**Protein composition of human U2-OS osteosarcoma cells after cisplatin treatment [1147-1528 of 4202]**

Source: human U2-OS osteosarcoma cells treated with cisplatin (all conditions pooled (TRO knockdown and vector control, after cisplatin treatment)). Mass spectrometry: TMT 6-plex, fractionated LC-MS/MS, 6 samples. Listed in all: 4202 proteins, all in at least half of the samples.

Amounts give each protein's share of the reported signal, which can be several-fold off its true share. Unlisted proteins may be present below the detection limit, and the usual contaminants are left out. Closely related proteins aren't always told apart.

Gene name,Amount (%)
RAB6A,0.023
CCAR2,0.023
RPS28,0.023
ADD3,0.023
MAPK1,0.023
TRRAP,0.023
LASP1,0.023
CNOT1,0.023
NUP85,0.023
PIGT,0.023
TOMM40,0.023
LARP7,0.023
ZC3H15,0.023
RPS17,0.023
LMAN2,0.023
ATL3,0.023
RCN2,0.023
RAD23B,0.023
YTHDF1,0.023
ATP2C1,0.023
NOVA2,0.023
UMPS,0.023
COX5A,0.023
CD59,0.023
UQCRB,0.023
TM9SF3,0.023
RPA1,0.023
BANF1,0.023
EIF3E,0.023
RFC4,0.023
NDUFS3,0.023
SEC24C,0.023
UTP4,0.023
THYN1,0.023
SLC25A11,0.023
STXBP3,0.023
CRYZ,0.023
GEMIN5,0.023
NEFL,0.023
DNAJC10,0.023
DECR1,0.023
AIMP2,0.023
SRSF3,0.023
FKBP9,0.023
DNAJB4,0.023
PSMA7,0.023
TEAD3,0.023
PRDX6,0.023
VBP1,0.023
PAK1,0.023
SNRPC,0.023
SEC11A,0.023
DDX28,0.023
ZNF326,0.022
PLGRKT,0.022
HBS1L,0.022
CUL4B,0.022
MRPS9,0.022
CTDSPL2,0.022
XPO5,0.022
ALDH3A2,0.022
CTNNBL1,0.022
NFS1,0.022
RAB15,0.022
OSBPL8,0.022
NDUFA8,0.022
MTCH2,0.022
ECPAS,0.022
CENPB,0.022
EEF1A2,0.022
RACGAP1,0.022
NIPSNAP2,0.022
RBM15,0.022
PYCR1,0.022
BYSL,0.022
RPS25,0.022
VAPB,0.022
RBBP4,0.022
KDM5A,0.022
RBM12,0.022
ATF1,0.022
SLC35B2,0.022
NAA15,0.022
DNAJC11,0.022
MESD,0.022
YWHAB,0.022
PSMD12,0.022
MT-CO2,0.022
MAGT1,0.022
PDK3,0.022
INTS13,0.022
NOL10,0.022
TMX2,0.022
OCIAD1,0.022
ENAH,0.022
DDX56,0.022
CLPTM1L,0.022
TPD52L2,0.022
RAD21,0.022
GAR1,0.022
PRP4K,0.022
SF3A3,0.022
ATP6V1E1,0.022
IPO9,0.022
PPWD1,0.022
IPO7,0.022
TCERG1,0.022
HADH,0.022
EXOSC2,0.022
WDR46,0.022
AK4,0.022
MTHFD2,0.022
CD151,0.022
GART,0.021
CHMP1A,0.021
EMD,0.021
SMARCD1,0.021
ARPC1A,0.021
PANX1,0.021
RBM26,0.021
EXOSC6,0.021
PSMA6,0.021
RPS23,0.021
DNAJC1,0.021
ST13,0.021
NDC80,0.021
MYO6,0.021
GRPEL1,0.021
TPT1,0.021
AP3B1,0.021
MTFP1,0.021
APEH,0.021
CTR9,0.021
TGM2,0.021
ITGA2,0.021
ERGIC1,0.021
MRPS2,0.021
PSME1,0.021
ANAPC7,0.021
PSMA4,0.021
TRMT6,0.021
PCID2,0.021
ACOT13,0.021
LIMS1,0.021
SIRPA,0.021
TK1,0.021
TIMM50,0.021
PDCD6,0.021
ALG2,0.021
PICALM,0.021
ADH5,0.021
U2AF1,0.021
FAHD1,0.021
SRSF6,0.021
UFD1,0.021
CNDP2,0.021
MANF,0.021
CLPB,0.021
UBA3,0.021
COX6B1,0.021
SH3GL1,0.021
FAM136A,0.021
DHX16,0.021
HMOX2,0.021
TM9SF2,0.021
GPX8,0.021
FSAF1,0.021
DNAJA2,0.021
NDUFA2,0.021
TMED2,0.021
CYRIB,0.021
ABCC1,0.021
BNIP1,0.021
GPX1,0.021
BCS1L,0.021
RAB34,0.021
PPHLN1,0.021
RUVBL2,0.021
DHRS4,0.021
ETF1,0.021
RAB8B,0.021
EPHB4,0.021
FHL2,0.021
RBMXL1,0.021
DR1,0.021
MARCKSL1,0.02
PPAN,0.02
PSMD8,0.02
RPS21,0.02
TIAL1,0.02
LONP2,0.02
LAMP2,0.02
PBK,0.02
COL4A2,0.02
TMEM109,0.02
PAFAH1B1,0.02
YKT6,0.02
HMGCL,0.02
NSUN2,0.02
SEH1L,0.02
PAK1IP1,0.02
EPHB2,0.02
SUPT6H,0.02
COX5B,0.02
EIF3J,0.02
ALDH2,0.02
KIF2A,0.02
PDIA5,0.02
CNN2,0.02
BAZ2A,0.02
CORO1B,0.02
CDK11B,0.02
VPS35,0.02
EMC2,0.02
C19orf53,0.02
CSNK1G3,0.02
DUT,0.02
BMS1,0.02
SMARCD2,0.02
USP5,0.02
MTIF2,0.02
UPF2,0.02
NDUFB6,0.02
SFXN3,0.02
COTL1,0.02
RPS15A,0.02
RAB12,0.02
MRPS31,0.02
SPCS2,0.02
ABCB7,0.02
CHID1,0.02
SLC25A6,0.02
EED,0.02
HMGB2,0.02
PGRMC2,0.02
CCDC124,0.02
MCCC2,0.02
LAMB3,0.02
VPS45,0.02
MRPL24,0.02
POLR2B,0.02
VRK1,0.02
CLPTM1,0.02
ELOVL5,0.02
ANP32A,0.02
QSER1,0.02
CD2AP,0.02
SRP9,0.02
CCDC51,0.019
SH3GLB1,0.019
ARHGDIA,0.019
GLOD4,0.019
SRI,0.019
PLCB3,0.019
GFPT1,0.019
IQGAP3,0.019
FAM3C,0.019
SPG21,0.019
RPL37A,0.019
NUCB2,0.019
SEPTIN2,0.019
CPOX,0.019
TM9SF4,0.019
SLC7A5,0.019
ILK,0.019
STOM,0.019
ANO10,0.019
MDC1,0.019
UAP1,0.019
ERP44,0.019
USP9X,0.019
CNPY2,0.019
PFKL,0.019
ARFGAP1,0.019
PPP1R10,0.019
MCU,0.019
SENP3,0.019
PLAA,0.019
NFIC,0.019
BCAS2,0.019
FSTL1,0.019
LYPLA1,0.019
UBA2,0.019
PXDN,0.019
WASF2,0.019
CDC27,0.019
ISY1,0.019
TUBA3C,0.019
RRM2,0.019
RNPS1,0.019
MIPEP,0.019
NDUFA7,0.019
TMEM65,0.019
MYORG,0.019
GSTO1,0.019
ETHE1,0.019
MTPAP,0.019
NOC4L,0.019
STX4,0.019
KRR1,0.019
RHOT2,0.019
TUBB4B,0.019
DNAJA1,0.019
SSR3,0.019
TPX2,0.019
SARAF,0.019
TRMT61B,0.019
HTATIP2,0.019
ATL2,0.019
SEC23A,0.019
DCTN2,0.019
CD55,0.019
NR2F2,0.019
AKR1B1,0.019
RPL32,0.018
ERGIC3,0.018
TMED9,0.018
ABLIM1,0.018
SCAMP1,0.018
WFS1,0.018
AP1B1,0.018
STX8,0.018
EDC4,0.018
RAB32,0.018
HMGB3,0.018
XPC,0.018
RPL29,0.018
MPG,0.018
SPTLC2,0.018
HDGFL3,0.018
SLK,0.018
CTCF,0.018
SET,0.018
TMED4,0.018
MFSD10,0.018
MRC2,0.018
DDT,0.018
DHODH,0.018
NOTCH2,0.018
ECHDC1,0.018
SNX9,0.018
RFC5,0.018
APEX1,0.018
UTP11,0.018
CLIC4,0.018
RAB5C,0.018
SLC16A1,0.018
KPNA1,0.018
RB1,0.018
LMF2,0.018
NACA,0.018
LSS,0.018
SMG8,0.018
AXL,0.018
FAM98A,0.018
PARP14,0.018
PNPLA6,0.018
OCIAD2,0.018
INTS3,0.018
ANAPC5,0.018
TIMP1,0.018
ARPC4,0.018
TRIM32,0.018
AUP1,0.018
BAIAP2,0.018
ERCC6L,0.018
SARS2,0.018
PSME2,0.018
CHD2,0.018
DRG1,0.018
UBAP2L,0.018
LCP1,0.018
POLR1B,0.018
RIF1,0.018
NCSTN,0.018
KLC2,0.018
CAPZA1,0.018
LARS2,0.018
MICALL2,0.018
ORC2,0.018
RFT1,0.018
ZW10,0.018